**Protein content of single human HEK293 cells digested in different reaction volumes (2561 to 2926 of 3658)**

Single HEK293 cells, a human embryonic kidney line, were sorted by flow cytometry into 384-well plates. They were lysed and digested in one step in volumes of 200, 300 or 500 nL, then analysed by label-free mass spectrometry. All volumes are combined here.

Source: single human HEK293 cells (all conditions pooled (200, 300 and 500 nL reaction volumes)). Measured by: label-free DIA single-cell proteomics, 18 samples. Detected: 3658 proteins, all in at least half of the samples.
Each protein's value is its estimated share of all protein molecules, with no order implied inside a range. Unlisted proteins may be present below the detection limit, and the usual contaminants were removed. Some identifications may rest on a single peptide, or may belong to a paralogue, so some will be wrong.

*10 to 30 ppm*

| gene | description |
| --- | --- |
| ABCB7 | Iron-sulfur clusters transporter ABCB7, mitochondrial |
| ABHD11 | sn-1-specific diacylglycerol lipase ABHD11 |
| ACOT9 | Acyl-coenzyme A thioesterase 9, mitochondrial |
| ADD2 | Beta-adducin |
| AGAP3 | Arf-GAP with GTPase, ANK repeat and PH domain-containing protein 3 |
| AHCYL1 | S-adenosylhomocysteine hydrolase-like protein 1 |
| AIF1L | Allograft inflammatory factor 1-like |
| AIMP2 | Aminoacyl tRNA synthase complex-interacting multifunctional protein 2 |
| AKT1S1 | Proline-rich AKT1 substrate 1 |
| AKT2 | RAC-beta serine/threonine-protein kinase |
| ANAPC10 | Anaphase-promoting complex subunit 10 |
| ANXA1 | Annexin A1 |
| ARHGEF1 | Rho guanine nucleotide exchange factor 1 |
| ARHGEF39 | Rho guanine nucleotide exchange factor 39 |
| ARHGEF7 | Rho guanine nucleotide exchange factor 7 |
| ARMC10 | Armadillo repeat-containing protein 10 |
| ARMC8 | Armadillo repeat-containing protein 8 |
| ATL2 | Atlastin-2 |
| ATP13A1 | Endoplasmic reticulum transmembrane helix translocase |
| ATP1B1 | Sodium/potassium-transporting ATPase subunit beta-1 |
| ATP6AP1 | V-type proton ATPase subunit S1 |
| AURKB | Aurora kinase B |
| BABAM1 | BRISC and BRCA1-A complex member 1 |
| BAG3 | BAG family molecular chaperone regulator 3 |
| BAG4 | BAG family molecular chaperone regulator 4 |
| BAIAP2L1 | BAR/IMD domain-containing adapter protein 2-like 1 |
| BASP1 | Brain acid soluble protein 1 |
| BICD2 | Protein bicaudal D homolog 2 |
| BIN1 | Myc box-dependent-interacting protein 1 |
| C17orf75 | Protein Njmu-R1 |
| CAMK2D | Calcium/calmodulin-dependent protein kinase type II subunit delta |
| CARNMT1 | Carnosine N-methyltransferase |
| CCDC137 | Coiled-coil domain-containing protein 137 |
| CCDC93 | Coiled-coil domain-containing protein 93 |
| CCNA2 | Cyclin-A2 |
| CD2AP | CD2-associated protein |
| CD63 | CD63 antigen |
| CD81 | CD81 antigen |
| CDC45 | Cell division control protein 45 homolog |
| CDCA3 | Cell division cycle-associated protein 3 |
| CDCA5 | Sororin |
| CDKN2A | Tumor suppressor ARF |
| CEP43 | Centrosomal protein 43 |
| CEP72 | Centrosomal protein of 72 kDa |
| CHAC2 | Glutathione-specific gamma-glutamylcyclotransferase 2 |
| CHAF1A | Chromatin assembly factor 1 subunit A |
| CHAMP1 | Chromosome alignment-maintaining phosphoprotein 1 |
| CHEK1 | Serine/threonine-protein kinase Chk1 |
| CHML | Rab proteins geranylgeranyltransferase component A 2 |
| CHMP4A | Charged multivesicular body protein 4a |
| CIAO2A | Cytosolic iron-sulfur assembly component 2A |
| CIAO2B | Cytosolic iron-sulfur assembly component 2B |
| CIP2A | Protein CIP2A |
| CKAP2 | Cytoskeleton-associated protein 2 |
| CLCN1 | Chloride channel protein 1 |
| CLK2 | Dual specificity protein kinase CLK2 |
| CLPTM1 | Putative lipid scramblase CLPTM1 |
| CLPTM1L | Lipid scramblase CLPTM1L |
| CMTM6 | CKLF-like MARVEL transmembrane domain-containing protein 6 |
| CNOT3 | CCR4-NOT transcription complex subunit 3 |
| CNOT8 | CCR4-NOT transcription complex subunit 8 |
| CORO7 | Coronin-7 |
| CPD | Carboxypeptidase D |
| CRLF3 | Cytokine receptor-like factor 3 |
| CST6 | Cystatin-M |
| CWC27 | Spliceosome-associated protein CWC27 homolog |
| DAP | Death-associated protein 1 |
| DCTN4 | Dynactin subunit 4 |
| DDRGK1 | DDRGK domain-containing protein 1 |
| DDX51 | ATP-dependent RNA helicase DDX51 |
| DENND10 | DENN domain-containing protein 10 |
| DHX33 | ATP-dependent RNA helicase DHX33 |
| DLG3 | Disks large homolog 3 |
| DNAJC5 | DnaJ homolog subfamily C member 5 |
| DSCC1 | Sister chromatid cohesion protein DCC1 |
| DSCR4 | Down syndrome critical region protein 4 |
| DVL2 | Segment polarity protein dishevelled homolog DVL-2 |
| EED | Polycomb protein EED |
| EGLN1 | Egl nine homolog 1 |
| EI24 | Etoposide-induced protein 2.4 homolog |
| EIF2D | Eukaryotic translation initiation factor 2D |
| EIF4EBP2 | Eukaryotic translation initiation factor 4E-binding protein 2 |
| EIPR1 | EARP and GARP complex-interacting protein 1 |
| EMC10 | ER membrane protein complex subunit 10 |
| EMC4 | ER membrane protein complex subunit 4 |
| ERCC2 | General transcription and DNA repair factor IIH helicase subunit XPD |
| ERCC3 | General transcription and DNA repair factor IIH helicase/translocase subunit XPB |
| ERI1 | 3'-5' exoribonuclease 1 |
| ESYT2 | Extended synaptotagmin-2 |
| EXOC4 | Exocyst complex component 4 |
| EXOC7 | Exocyst complex component 7 |
| F11R | Junctional adhesion molecule A |
| F8A1 | 40-kDa huntingtin-associated protein |
| FAM118B | Protein FAM118B |
| FAM120A | Constitutive coactivator of PPAR-gamma-like protein 1 |
| FDX1 | Adrenodoxin, mitochondrial |
| FHL2 | Four and a half LIM domains protein 2 |
| FHOD1 | FH1/FH2 domain-containing protein 1 |
| FIS1 | Mitochondrial fission 1 protein |
| FNBP4 | Formin-binding protein 4 |
| FPGS | Folylpolyglutamate synthase, mitochondrial |
| FTH1 | Ferritin heavy chain |
| GAK | Cyclin-G-associated kinase |
| GATAD2B | Transcriptional repressor p66-beta |
| GBE1 | 1,4-alpha-glucan-branching enzyme |
| GET1 | Guided entry of tail-anchored proteins factor 1 |
| GIPC1 | PDZ domain-containing protein GIPC1 |
| GLMN | Glomulin |
| GMEB1 | Glucocorticoid modulatory element-binding protein 1 |
| GNAI3 | Guanine nucleotide-binding protein G(i) subunit alpha-3 |
| GNB1L | Guanine nucleotide-binding protein subunit beta-like protein 1 |
| GNL1 | Guanine nucleotide-binding protein-like 1 |
| GOLGA2 | Golgin subfamily A member 2 |
| GOLGB1 | Golgin subfamily B member 1 |
| GOPC | Golgi-associated PDZ and coiled-coil motif-containing protein |
| GPALPP1 | GPALPP motifs-containing protein 1 |
| GPD2 | Glycerol-3-phosphate dehydrogenase, mitochondrial |
| GPN3 | GPN-loop GTPase 3 |
| GRIPAP1 | GRIP1-associated protein 1 |
| GSDMA | Gasdermin-A |
| GSN | Gelsolin |
| GSR | Glutathione reductase, mitochondrial |
| GSTM3 | Glutathione S-transferase Mu 3 |
| GSTZ1 | Maleylacetoacetate isomerase |
| GTF2E2 | Transcription initiation factor IIE subunit beta |
| GTF2F1 | General transcription factor IIF subunit 1 |
| GTF3C1 | General transcription factor 3C polypeptide 1 |
| GTPBP3 | 5-taurinomethyluridine-[tRNA] synthase subunit GTPB3, mitochondrial |
| GTPBP8 | GTP-binding protein 8 |
| GXYLT1 | Glucoside xylosyltransferase 1 |
| HAGH | Hydroxyacylglutathione hydrolase, mitochondrial |
| HAUS1 | HAUS augmin-like complex subunit 1 |
| HAUS4 | HAUS augmin-like complex subunit 4 |
| HDHD2 | Haloacid dehalogenase-like hydrolase domain-containing protein 2 |
| HERC5 | E3 ISG15--protein ligase HERC5 |
| HGS | Hepatocyte growth factor-regulated tyrosine kinase substrate |
| HIBADH | 3-hydroxyisobutyrate dehydrogenase, mitochondrial |
| HIP1R | Huntingtin-interacting protein 1-related protein |
| HNRNPLL | Heterogeneous nuclear ribonucleoprotein L-like |
| HOOK1 | Protein Hook homolog 1 |
| HSPA12A | Heat shock 70 kDa protein 12A |
| HTRA2 | Serine protease HTRA2, mitochondrial |
| IFT74 | Intraflagellar transport protein 74 homolog |
| IGF2R | Cation-independent mannose-6-phosphate receptor |
| ILVBL | 2-hydroxyacyl-CoA lyase 2 |
| INTS11 | Integrator complex subunit 11 |
| INTS13 | Integrator complex subunit 13 |
| INTS3 | Integrator complex subunit 3 |
| IPO8 | Importin-8 |
| IQGAP2 | Ras GTPase-activating-like protein IQGAP2 |
| ISY1 | Pre-mRNA-splicing factor ISY1 homolog |
| IVNS1ABP | Influenza virus NS1A-binding protein |
| JCHAIN | Immunoglobulin J chain |
| KAT7 | Histone acetyltransferase KAT7 |
| KCTD15 | BTB/POZ domain-containing protein KCTD15 |
| KDM1A | Lysine-specific histone demethylase 1A |
| KIF1A | Kinesin-like protein KIF1A |
| KIF1B | Kinesin-like protein KIF1B |
| KIF4A | Chromosome-associated kinesin KIF4A |
| LEMD2 | LEM domain-containing protein 2 |
| LIMS1 | LIM and senescent cell antigen-like-containing domain protein 1 |
| LPCAT3 | Lysophospholipid acyltransferase 5 |
| LSM1 | U6 snRNA-associated Sm-like protein LSm1 |
| LSS | Lanosterol synthase |
| M6PR | Cation-dependent mannose-6-phosphate receptor |
| MAGED1 | Melanoma-associated antigen D1 |
| MAIP1 | m-AAA protease-interacting protein 1, mitochondrial |
| MAP2K7 | Dual specificity mitogen-activated protein kinase kinase 7 |
| MAP7D3 | MAP7 domain-containing protein 3 |
| MARK2 | Serine/threonine-protein kinase MARK2 |
| MAVS | Mitochondrial antiviral-signaling protein |
| MBOAT7 | Membrane-bound acylglycerophosphatidylinositol O-acyltransferase MBOAT7 |
| MEN1 | Menin |
| MFF | Mitochondrial fission factor |
| MIA3 | Transport and Golgi organization protein 1 homolog |
| MOB3A | MOB kinase activator 3A |
| MOB4 | MOB-like protein phocein |
| MORC2 | ATPase MORC2 |
| MRPL10 | Large ribosomal subunit protein uL10m |
| MRPL27 | Large ribosomal subunit protein bL27m |
| MRPL38 | Large ribosomal subunit protein mL38 |
| MRPL51 | Large ribosomal subunit protein mL51 |
| MRPL9 | Large ribosomal subunit protein bL9m |
| MSH3 | DNA mismatch repair protein Msh3 |
| MTHFS | 5-formyltetrahydrofolate cyclo-ligase |
| MTMR1 | Phosphatidylinositol-3-phosphate phosphatase MTMR1 |
| MTRR | Methionine synthase reductase |
| MTX1 | Metaxin-1 |
| MYEF2 | Myelin expression factor 2 |
| NAA35 | N-alpha-acetyltransferase 35, NatC auxiliary subunit |
| NAA40 | N-alpha-acetyltransferase 40 |
| NAPG | Gamma-soluble NSF attachment protein |
| NARS2 | Asparaginyl-tRNA synthetase |
| NCKAP1 | Nck-associated protein 1 |
| NCKIPSD | NCK-interacting protein with SH3 domain |
| NCSTN | Nicastrin |
| NDRG2 | Protein NDRG2 |
| NDUFA9 | NADH dehydrogenase [ubiquinone] 1 alpha subcomplex subunit 9, mitochondrial |
| NDUFAF1 | Complex I intermediate-associated protein 30, mitochondrial |
| NECAP2 | Adaptin ear-binding coat-associated protein 2 |
| NEK9 | Serine/threonine-protein kinase Nek9 |
| NKIRAS2 | NF-kappa-B inhibitor-interacting Ras-like protein 2 |
| NMB | Neuromedin-B |
| NOL6 | Nucleolar protein 6 |
| NOM1 | Nucleolar MIF4G domain-containing protein 1 |
| NOTCH2 | Neurogenic locus notch homolog protein 2 |
| NR2C2AP | Nuclear receptor 2C2-associated protein |
| NRDC | Nardilysin |
| NT5C1A | Cytosolic 5'-nucleotidase 1A |
| NUDT19 | Acyl-coenzyme A diphosphatase NUDT19 |
| NUP188 | Nucleoporin NUP188 |
| NUP35 | Nucleoporin NUP35 |
| NUP88 | Nuclear pore complex protein Nup88 |
| NXN | Nucleoredoxin |
| OARD1 | ADP-ribose glycohydrolase OARD1 |
| ODR4 | Protein odr-4 homolog |
| OGFR | Opioid growth factor receptor |
| ORC6 | Origin recognition complex subunit 6 |
| OSBPL11 | Oxysterol-binding protein-related protein 11 |
| P4HA1 | Prolyl 4-hydroxylase subunit alpha-1 |
| PC | Pyruvate carboxylase, mitochondrial |
| PCYT2 | Ethanolamine-phosphate cytidylyltransferase |
| PDCL | Phosducin-like protein |
| PDHX | Pyruvate dehydrogenase protein X component, mitochondrial |
| PDLIM5 | PDZ and LIM domain protein 5 |
| PDS5A | Sister chromatid cohesion protein PDS5 homolog A |
| PDZD7 | PDZ domain-containing protein 7 |
| PELO | Protein pelota homolog |
| PEX19 | Peroxisomal biogenesis factor 19 |
| PEX5 | Peroxisomal targeting signal 1 receptor |
| PHC2 | Polyhomeotic-like protein 2 |
| PIGK | GPI-anchor transamidase |
| PINX1 | PIN2/TERF1-interacting telomerase inhibitor 1 |
| PITPNA | Phosphatidylinositol transfer protein alpha isoform |
| PLCG1 | 1-phosphatidylinositol 4,5-bisphosphate phosphodiesterase gamma-1 |
| PLK1 | Serine/threonine-protein kinase PLK1 |
| PNISR | Arginine/serine-rich protein PNISR |
| POGLUT2 | Protein O-glucosyltransferase 2 |
| POLL | DNA polymerase lambda |
| POLR3G | DNA-directed RNA polymerase III subunit RPC7 |
| PPIC | Peptidyl-prolyl cis-trans isomerase C |
| PPP1R9B | Neurabin-2 |
| PPP2R5D | Serine/threonine-protein phosphatase 2A 56 kDa regulatory subunit delta isoform |
| PRC1 | Protein regulator of cytokinesis 1 |
| PRCC | Proline-rich protein PRCC |
| PRMT3 | Protein arginine N-methyltransferase 3 |
| PRP4K | Serine/threonine-protein kinase PRP4 homolog |
| PRPSAP1 | Phosphoribosyl pyrophosphate synthase-associated protein 1 |
| PTCD1 | Pentatricopeptide repeat-containing protein 1, mitochondrial |
| PTGR2 | Prostaglandin reductase 2 |
| PTK7 | Inactive tyrosine-protein kinase 7 |
| PWP1 | Periodic tryptophan protein 1 homolog |
| PXMP2 | Peroxisomal membrane protein 2 |
| QNG1 | Queuosine 5'-phosphate N-glycosylase/hydrolase |
| RAB18 | Ras-related protein Rab-18 |
| RAB3GAP2 | Rab3 GTPase-activating protein non-catalytic subunit |
| RABEP1 | Rab GTPase-binding effector protein 1 |
| RABEPK | Rab9 effector protein with kelch motifs |
| RAE1 | mRNA export factor RAE1 |
| RAP2C | Ras-related protein Rap-2c |
| RAVER2 | Ribonucleoprotein PTB-binding 2 |
| RBBP6 | E3 ubiquitin-protein ligase RBBP6 |
| RBM12B | RNA-binding protein 12B |
| RBM33 | RNA-binding protein 33 |
| RCVRN | Recoverin |
| RDH14 | Retinol dehydrogenase 14 |
| REEP6 | Receptor expression-enhancing protein 6 |
| RINT1 | RAD50-interacting protein 1 |
| RMDN3 | Regulator of microtubule dynamics protein 3 |
| RNF214 | RING finger protein 214 |
| RPIA | Ribose-5-phosphate isomerase |
| RRP36 | Ribosomal RNA processing protein 36 homolog |
| RRP7A | Ribosomal RNA-processing protein 7 homolog A |
| RTN3 | Reticulon-3 |
| RUFY3 | Protein RUFY3 |
| RUSF1 | RUS family member 1 |
| SAFB2 | Scaffold attachment factor B2 |
| SATB2 | DNA-binding protein SATB2 |
| SCAMP1 | Secretory carrier-associated membrane protein 1 |
| SCGB1D2 | Secretoglobin family 1D member 2 |
| SCYL2 | SCY1-like protein 2 |
| SEC24A | Protein transport protein Sec24A |
| SEL1L | Protein sel-1 homolog 1 |
| SEPTIN10 | Septin-10 |
| SEPTIN3 | Neuronal-specific septin-3 |
| SERPINA12 | Serpin A12 |
| SFSWAP | Splicing factor, suppressor of white-apricot homolog |
| SLC25A19 | Mitochondrial thiamine pyrophosphate carrier |
| SLC25A33 | Solute carrier family 25 member 33 |
| SLC25A4 | ADP/ATP translocase 1 |
| SLC4A1AP | Kanadaptin |
| SMAD3 | Mothers against decapentaplegic homolog 3 |
| SMARCD2 | SWI/SNF-related matrix-associated actin-dependent regulator of chromatin subfamily D member 2 |
| SMCHD1 | Structural maintenance of chromosomes flexible hinge domain-containing protein 1 |
| SNIP1 | Smad nuclear-interacting protein 1 |
| SNX17 | Sorting nexin-17 |
| SNX4 | Sorting nexin-4 |
| SPDL1 | Protein Spindly |
| SPR | Sepiapterin reductase |
| SPTLC2 | Serine palmitoyltransferase 2 |
| SREK1 | Splicing regulatory glutamine/lysine-rich protein 1 |
| SRPK2 | SRSF protein kinase 2 |
| STX8 | Syntaxin-8 |
| SUGP1 | SURP and G-patch domain-containing protein 1 |
| SUMF2 | Inactive C-alpha-formylglycine-generating enzyme 2 |
| SURF2 | Surfeit locus protein 2 |
| SWAP70 | Switch-associated protein 70 |
| SYF2 | Pre-mRNA-splicing factor SYF2 |
| TAF9 | Transcription initiation factor TFIID subunit 9 |
| TBC1D15 | TBC1 domain family member 15 |
| TELO2 | Telomere length regulation protein TEL2 homolog |
| TENT4B | Terminal nucleotidyltransferase 4B |
| TERF2IP | Telomeric repeat-binding factor 2-interacting protein 1 |
| TFB2M | Dimethyladenosine transferase 2, mitochondrial |
| TK1 | Thymidine kinase, cytosolic |
| TM9SF1 | Transmembrane 9 superfamily member 1 |
| TM9SF3 | Transmembrane 9 superfamily member 3 |
| TMA16 | Translation machinery-associated protein 16 |
| TMED3 | Transmembrane emp24 domain-containing protein 3 |
| TMED7 | Transmembrane emp24 domain-containing protein 7 |
| TMEM165 | Putative divalent cation/proton antiporter TMEM165 |
| TMEM9 | Proton-transporting V-type ATPase complex assembly regulator TMEM9 |
| TRA2B | Transformer-2 protein homolog beta |
| TRIM24 | Transcription intermediary factor 1-alpha |
| TRIM26 | Tripartite motif-containing protein 26 |
| TRIP6 | Thyroid receptor-interacting protein 6 |
| TRMT6 | tRNA (adenine(58)-N(1))-methyltransferase non-catalytic subunit TRM6 |
| TRMT61A | tRNA (adenine(58)-N(1))-methyltransferase catalytic subunit TRMT61A |
| TSPYL1 | Testis-specific Y-encoded-like protein 1 |
| TSR3 | 18S rRNA aminocarboxypropyltransferase |
| TTC19 | Tetratricopeptide repeat protein 19, mitochondrial |
| TUBGCP4 | Gamma-tubulin complex component 4 |
| UBE2H | Ubiquitin-conjugating enzyme E2 H |
| UBE2O | (E3-independent) E2 ubiquitin-conjugating enzyme |
| UBE2Q1 | Ubiquitin-conjugating enzyme E2 Q1 |
| UBE3C | Ubiquitin-protein ligase E3C |
| UBL7 | Ubiquitin-like protein 7 |
| UBXN4 | UBX domain-containing protein 4 |
| UGDH | UDP-glucose 6-dehydrogenase |
| UPF2 | Regulator of nonsense transcripts 2 |
| UROD | Uroporphyrinogen decarboxylase |
| USP9X | Ubiquitin carboxyl-terminal hydrolase 9X |
| UTP4 | U3 small nucleolar RNA-associated protein 4 homolog |
| UTP6 | U3 small nucleolar RNA-associated protein 6 homolog |
| VAC14 | Protein VAC14 homolog |
| VAT1 | Synaptic vesicle membrane protein VAT-1 homolog |
| VPS26B | Vacuolar protein sorting-associated protein 26B |
| VPS4B | Vacuolar protein sorting-associated protein 4B |
| WASHC4 | WASH complex subunit 4 |
| WDR33 | pre-mRNA 3' end processing protein WDR33 |
| WDR46 | WD repeat-containing protein 46 |
| WDR48 | WD repeat-containing protein 48 |
| WDR54 | WD repeat-containing protein 54 |
| WDR55 | WD repeat-containing protein 55 |
| WDR74 | WD repeat-containing protein 74 |
| WDR75 | WD repeat-containing protein 75 |
| XAB2 | Pre-mRNA-splicing factor SYF1 |
| YARS2 | Tyrosine--tRNA ligase, mitochondrial |
| YME1L1 | ATP-dependent zinc metalloprotease YME1L1 |
| YTHDC2 | 3'-5' RNA helicase YTHDC2 |
| YTHDF3 | YTH domain-containing family protein 3 |
| ZC3H18 | Zinc finger CCCH domain-containing protein 18 |
| ZC3HAV1L | Zinc finger CCCH-type antiviral protein 1-like |
| ZCCHC17 | Zinc finger CCHC domain-containing protein 17 |
| ZFYVE21 | Zinc finger FYVE domain-containing protein 21 |
| ZNF425 | Zinc finger protein 425 |